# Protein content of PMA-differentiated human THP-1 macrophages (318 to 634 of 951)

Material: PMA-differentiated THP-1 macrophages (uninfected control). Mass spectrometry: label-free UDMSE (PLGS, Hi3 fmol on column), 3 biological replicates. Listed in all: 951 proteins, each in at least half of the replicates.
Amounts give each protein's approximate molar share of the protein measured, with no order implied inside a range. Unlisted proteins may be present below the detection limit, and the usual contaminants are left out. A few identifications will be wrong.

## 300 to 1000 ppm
gene	name
ACACA	Acetyl-CoA carboxylase 1
ACE	Angiotensin-converting enzyme
ACTN3	Alpha-actinin-3
ADSS2	Adenylosuccinate synthetase isozyme 2
AKAP9	A-kinase anchor protein 9
ARHGAP21	Rho GTPase-activating protein 21
BTF3L4	Transcription factor BTF3 homolog 4
C11orf58	Chromosome 11 open reading frame 58
CCDC136	Coiled-coil domain-containing protein 136
CEP250	Centrosome-associated protein CEP250
CEP350	Centrosome-associated protein 350
CNDP2	Cytosolic non-specific dipeptidase
COL27A1	Collagen alpha-1(XXVII) chain
CPSF2	Cleavage and polyadenylation specificity factor subunit 2
CRYBG1	Beta/gamma crystallin domain-containing protein 1
DDB1	DNA damage-binding protein 1
DMD	Dystrophin
DNAH14	Dynein axonemal heavy chain 14
DNAH2	Dynein axonemal heavy chain 2
DOCK6	Dedicator of cytokinesis protein 6
DPP3	Dipeptidyl peptidase 3
DUT	Deoxyuridine 5'-triphosphate nucleotidohydrolase, mitochondrial
EEF1A2	Elongation factor 1-alpha 2
EIF4B	Eukaryotic translation initiation factor 4B
ERAP1	Endoplasmic reticulum aminopeptidase 1
EVL	Ena/VASP-like protein
F8W031	DUF3456 domain-containing protein
FANCA	Fanconi anemia group A protein
FANCM	Fanconi anemia group M protein
G6PD	Glucose-6-phosphate 1-dehydrogenase
GAA	Lysosomal alpha-glucosidase
GMFB	Glia maturation factor beta
GOT2	Aspartate aminotransferase, mitochondrial
HERC1	Probable E3 ubiquitin-protein ligase HERC1
HMGB1	High mobility group protein B1
HMGB1P1	High mobility group protein B1-like 1
HNRNPDL	Heterogeneous nuclear ribonucleoprotein D-like
HSP90AA1	Heat shock protein HSP 90-alpha
IDH1	Isocitrate dehydrogenase [NADP] cytoplasmic
KAT6B	Histone acetyltransferase KAT6B
KMT2B	[Histone H3]-lysine(4) N-trimethyltransferase
MACF1	Microtubule-actin cross-linking factor 1_ isoforms 1/2/3/5
MAP3K19	Mitogen-activated protein kinase kinase kinase 19
MAT2A	S-adenosylmethionine synthase isoform type-2
MLH3	DNA mismatch repair protein Mlh3
MYH10	Myosin-10
MYO5A	Unconventional myosin-Va
NANS	N-acetylneuraminate-9-phosphate synthase
NAPRT	Nicotinate phosphoribosyltransferase
NELFE	Negative elongation factor E
NENF	Neudesin
NSD1	Histone-lysine N-methyltransferase, H3 lysine-36 specific
NUCB1	Nucleobindin-1
NUCB2	Nucleobindin-2
OSTF1	Osteoclast-stimulating factor 1
PABPN1	Polyadenylate-binding protein 2
PDE4DIP	Myomegalin
PFKL	ATP-dependent 6-phosphofructokinase, liver type
PHKB	Phosphorylase b kinase regulatory subunit beta
PPIF	Peptidyl-prolyl cis-trans isomerase F, mitochondrial
PRDX5	Peroxiredoxin-5, mitochondrial
PTK2B	Protein-tyrosine kinase 2-beta
RAB14	Ras-related protein Rab-14
RBMX	RNA-binding motif protein, X chromosome
RPL10A	Large ribosomal subunit protein uL1
RPL14	60S ribosomal protein L14
RPS17	Small ribosomal subunit protein eS17
RYR2	Ryanodine receptor 2
SAFB	Scaffold attachment factor B1
SART3	Spliceosome associated factor 3, U4/U6 recycling protein
SCAPER	S phase cyclin A-associated protein in the endoplasmic reticulum
SERBP1	SERPINE1 mRNA-binding protein 1
SH3KBP1	SH3 domain-containing kinase-binding protein 1
SLC12A1	Solute carrier family 12 member 1
SSBP1	Single-stranded DNA-binding protein_ mitochondrial
SUPT5H	Transcription elongation factor SPT5
SYNE2	Nesprin-2
SYT5	Synaptotagmin-5
TLN2	Talin-2
TRIO	Triple functional domain protein
TXNRD1	Thioredoxin reductase 1_ cytoplasmic
USP48	Ubiquitin carboxyl-terminal hydrolase 48
XRCC6	X-ray repair cross-complementing protein 6
ZNF195	Zinc finger protein 195
ZNF345	Zinc finger protein 345

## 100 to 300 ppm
gene	name
ABCC3	ATP-binding cassette sub-family C member 3
ACIN1	Apoptotic chromatin condensation inducer in the nucleus
ACOT1	Acyl-coenzyme A thioesterase 1
ACTN2	Alpha-actinin-2
ADH4	All-trans-retinol dehydrogenase [NAD(+)] ADH4
AK9	Adenylate kinase 9
AKAP13	A-kinase anchor protein 13
ALDH1L1	Cytosolic 10-formyltetrahydrofolate dehydrogenase
ALDH2	Aldehyde dehydrogenase, mitochondrial
ALDOB	Fructose-bisphosphate aldolase B
AMPD3	AMP deaminase 3
ANK1	Ankyrin-1
ANK2	Ankyrin-2
ANKIB1	Ankyrin repeat and IBR domain-containing protein 1
ANKRD11	Ankyrin repeat domain-containing protein 11
ANKRD36	Ankyrin repeat domain-containing protein 36A
APC	Adenomatous polyposis coli protein
ARFGEF2	Brefeldin A-inhibited guanine nucleotide-exchange protein 2
ARID4A	AT-rich interactive domain-containing protein 4A
ASH1L	Histone-lysine N-methyltransferase ASH1L
ASXL1	Polycomb group protein ASXL1
ASXL3	Putative Polycomb group protein ASXL3
ATP8B3	Phospholipid-transporting ATPase IK
ATRX	Transcriptional regulator ATRX
ATXN2L	Ataxin-2-like protein
BCOR	BCL-6 corepressor
BLMH	Bleomycin hydrolase
BLTP3B	Bridge-like lipid transfer protein family member 3B
BOD1L1	Biorientation of chromosomes in cell division protein 1-like 1
BRME1	Break repair meiotic recombinase recruitment factor 1
CCDC186	Coiled-coil domain-containing protein 186
CCDC66	Coiled-coil domain-containing protein 66
CCDC7	Coiled-coil domain-containing protein 7
CCDC82	Coiled-coil domain-containing protein 82
CDH11	Cadherin-11
CELSR1	Cadherin EGF LAG seven-pass G-type receptor 1
CENPE	Centromere-associated protein E
CENPF	Centromere protein F
CEP128	Centrosomal protein of 128 kDa
CEP170	Centrosomal protein of 170 kDa
CEP63	Centrosomal protein of 63 kDa
CLASP2	CLIP-associating protein 2
CNOT1	CCR4-NOT transcription complex subunit 1
CNTRL	Centriolin
COBLL1	Cordon-bleu protein-like 1
CRKL	Crk-like protein
CROCC	Rootletin
CSPP1	Centrosome and spindle pole-associated protein 1
CTNNA1	Catenin alpha-1
CYTH1	Cytohesin-1
DBN1	Drebrin
DENR	Density-regulated protein
DGKD	Diacylglycerol kinase delta
DHX57	Putative ATP-dependent RNA helicase DHX57
DLG5	Disks large homolog 5
DLGAP4	Disks large-associated protein 4
DNAI3	Dynein axonemal intermediate chain 3
DNMT1	DNA (cytosine-5)-methyltransferase 1
DOCK10	Dedicator of cytokinesis protein 10
DOCK2	Dedicator of cytokinesis protein 2
DOCK4	Dedicator of cytokinesis protein 4
DOCK5	Dedicator of cytokinesis protein 5
DOCK8	Dedicator of cytokinesis protein 8
DR1	Protein Dr1
EFCAB5	EF-hand calcium-binding domain-containing protein 5
EFTUD2	116 kDa U5 small nuclear ribonucleoprotein component
EHMT1	Histone-lysine N-methyltransferase EHMT1
EIF1B	Eukaryotic translation initiation factor 1b
EIF4G1	Eukaryotic translation initiation factor 4 gamma 1
EIF4G2	Eukaryotic translation initiation factor 4 gamma 2
EPB41	Protein 4.1
EPB41L1	Band 4.1-like protein 1
EPHB1	Receptor protein-tyrosine kinase
EVPL	Envoplakin
EXO1	Exonuclease 1
FAH	Fumarylacetoacetase
FAM149A	Protein FAM149A
FAM184A	Protein FAM184A
FAM20A	Pseudokinase FAM20A
FBLN1	Fibulin-1
FGR	Tyrosine-protein kinase Fgr
FHAD1	Forkhead-associated domain-containing protein 1
FLNA	Filamin-A
FLNB	Filamin-B
FLT1	Vascular endothelial growth factor receptor 1
FUBP1	Far upstream element-binding protein 1
FUBP3	Far upstream element-binding protein 3
G3BP1	Ras GTPase-activating protein-binding protein 1
GIPC1	PDZ domain-containing protein GIPC1
GLB1	Acid beta-galactosidase
GLUD2	Glutamate dehydrogenase 2, mitochondrial
GMFG	Glia maturation factor
GOLGA2	Golgin subfamily A member 2
GOLGA4	Golgin subfamily A member 4
GRIA2	Glutamate receptor
GRN	Progranulin
GRPEL1	GrpE protein homolog 1, mitochondrial
HDGFL2	Hepatoma-derived growth factor-related protein 2
HNRNPH3	Heterogeneous nuclear ribonucleoprotein H3
HNRNPK	Heterogeneous nuclear ribonucleoprotein K
HNRNPU	Heterogeneous nuclear ribonucleoprotein U
HSP90AB1	Heat shock protein HSP 90-beta
HSP90B1	Endoplasmin
HSPA1A	Heat shock 70 kDa protein 1A
HSPA6	Heat shock 70 kDa protein 6
HYDIN	Hydrocephalus-inducing protein homolog
IDH3A	Isocitrate dehydrogenase
IFT122	Intraflagellar transport protein 122 homolog
INPPL1	Phosphatidylinositol 3_4_5-trisphosphate 5-phosphatase 2
ITGB5	Integrin beta-5
ITPR1	Inositol 1,4,5-trisphosphate-gated calcium channel ITPR1
ITSN1	Intersectin-1
KALRN	Non-specific serine/threonine protein kinase
KANSL1	KAT8 regulatory NSL complex subunit 1
KAT6A	Histone acetyltransferase KAT6A
KAT8	Histone acetyltransferase KAT8
KCNT2	Potassium channel subfamily T member 2
KGD4	Alpha-ketoglutarate dehydrogenase component 4
KIF1A	Kinesin-like protein KIF1A
KMT2C	Histone-lysine N-methyltransferase 2C
KTN1	Kinectin
KYNU	Kynureninase
LAMB4	Laminin subunit beta-4
LCORL	Ligand-dependent nuclear receptor corepressor-like protein
LIMCH1	LIM and calponin homology domains-containing protein 1
LINS1	Protein Lines homolog 1
LRRK2	Leucine-rich repeat serine/threonine-protein kinase 2
LSM3	U6 snRNA-associated Sm-like protein LSm3
LYST	Lysosomal-trafficking regulator
MAP4K3	Mitogen-activated protein kinase kinase kinase kinase 3
MARK2	Non-specific serine/threonine protein kinase
MAST4	Microtubule-associated serine/threonine-protein kinase 4
MCF2L	Guanine nucleotide exchange factor DBS
MPDZ	Multiple PDZ domain protein
MPRIP	Myosin phosphatase Rho-interacting protein
MRTFA	Phosphatase and actin regulator
MTR	Methionine synthase
MYBPC1	Myosin-binding protein C, slow-type
MYH14	Myosin-14
MYO15B	Unconventional myosin-XVB
MYO18B	Unconventional myosin-XVIIIb
MYO1F	Unconventional myosin-If
MYO7A	Unconventional myosin-VIIa
MYO9A	Unconventional myosin-IXa
MYO9B	Unconventional myosin-IXb
NAV3	Neuron navigator 3
NCOR1	Nuclear receptor corepressor 1
NCOR2	Nuclear receptor corepressor 2
NF1	Neurofibromin
NLRP7	NACHT, LRR and PYD domains-containing protein 7
NMT1	Glycylpeptide N-tetradecanoyltransferase
NSD2	Histone-lysine N-methyltransferase NSD2
NWD1	NACHT domain- and WD repeat-containing protein 1
NXPE1	NXPE family member 1
ODAD2	Outer dynein arm-docking complex subunit 2
PABPC1	Polyadenylate-binding protein 1
PAICS	AIR carboxylase
PAPLN	Papilin
PARD3	Partitioning defective 3 homolog
PC	Pyruvate carboxylase, mitochondrial
PCDH17	Protocadherin-17
PCDHA4	Protocadherin alpha-4
PCLO	Protein piccolo
PCM1	Pericentriolar material 1 protein
PDXK	Pyridoxal kinase
PFKFB1	6-phosphofructo-2-kinase/fructose-2,6-bisphosphatase 1
PLB1	Lysophospholipase
PLXNB2	Plexin-B2
PLXNC1	Plexin-C1
POTEJ	POTE ankyrin domain family member J
POTEKP	Putative beta-actin-like protein 3
PPFIA1	Liprin-alpha-1
PPFIA3	Liprin-alpha-3
PPP1R3A	Protein phosphatase 1 regulatory subunit 3A
PPP2R3C	Serine/threonine-protein phosphatase 2A regulatory subunit B'' subunit gamma
PSMD2	26S proteasome non-ATPase regulatory subunit 2
PSME3IP1	PSME3-interacting protein
PTK7	Inactive tyrosine-protein kinase 7
PTPRS	Receptor-type tyrosine-protein phosphatase S
PUM2	Pumilio homolog 2
PYGM	Glycogen phosphorylase, muscle form
QDPR	Dihydropteridine reductase
RAB1C	Putative Ras-related protein Rab-1C
RAB30	Ras-related protein Rab-30
RAB7A	Ras-related protein Rab-7a
RB1CC1	RB1-inducible coiled-coil protein 1
RBBP6	E3 ubiquitin-protein ligase RBBP6
RBSN	Rabenosyn-5
RDX	Radixin
REXO1	RNA exonuclease 1 homolog
RGPD2	RANBP2-like and GRIP domain-containing protein 2
RIPOR1	Rho family-interacting cell polarization regulator 1
RPL18A	60S ribosomal protein L18a
RPS26	Small ribosomal subunit protein eS26
RPS6KA1	Ribosomal protein S6 kinase
SAFB2	Scaffold attachment factor B2
SF3B3	Splicing factor 3B subunit 3
SFPQ	Splicing factor, proline- and glutamine-rich
SHROOM2	Protein Shroom2
SMG1	Serine/threonine-protein kinase SMG1
SMPD1	Sphingomyelin phosphodiesterase
SPTAN1	Spectrin alpha chain_ non-erythrocytic 1
SSH1	Protein phosphatase Slingshot homolog 1
SYTL2	Synaptotagmin-like protein 2
TBC1D8B	TBC1 domain family member 8B
TCF7	Transcription factor 7
TNXB	Tenascin-X
TRAK2	Trafficking kinesin-binding protein 2
TRIM6-TRIM34	RING-type E3 ubiquitin transferase
TRPS1	Zinc finger transcription factor Trps1
TSC22D2	TSC22 domain family protein 2
TSC22D4	TSC22 domain family protein 4
TTC3	E3 ubiquitin-protein ligase TTC3
TUBB6	Tubulin beta-6 chain
UBA1	Ubiquitin-like modifier-activating enzyme 1
USP46	Ubiquitin carboxyl-terminal hydrolase 46
WASHC2A	WASH complex subunit 2A
WASHC2C	WASH complex subunit 2C
WASHC5	WASH complex subunit 5
WDR19	WD repeat-containing protein 19
WDR77	Methylosome protein WDR77
WDR90	WD repeat-containing protein 90
WIZ	Protein Wiz
ZC3H13	Zinc finger CCCH domain-containing protein 13
ZFC3H1	Zinc finger C3H1 domain-containing protein
ZGRF1	5'-3' DNA helicase ZGRF1
ZNF106	Zinc finger protein 106
ZNF224	Zinc finger protein 224
ZNF443	Zinc finger protein 443
ZNF516	Zinc finger protein 516
ZNF532	Zinc finger protein 532
ZNF778	Zinc finger protein 778